**LOC100779549 – MPN domain-containing protein, Glycine max**

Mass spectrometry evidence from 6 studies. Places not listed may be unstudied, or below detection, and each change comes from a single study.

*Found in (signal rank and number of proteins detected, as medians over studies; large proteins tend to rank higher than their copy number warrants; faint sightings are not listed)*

- miso (microbial community with Glycine max): #740 of 1200 (1 study)
- tofu: #810 of 1300 (1 study)
- root: #1800 of 5500 (1 study)
- seed: #1900 of 3500 (1 study)
- leaf: #2800 of 7200 (1 study)
- radicle: #2100 of 3100 (1 study)
- alternative protein food: #2500 of 4300 (1 study)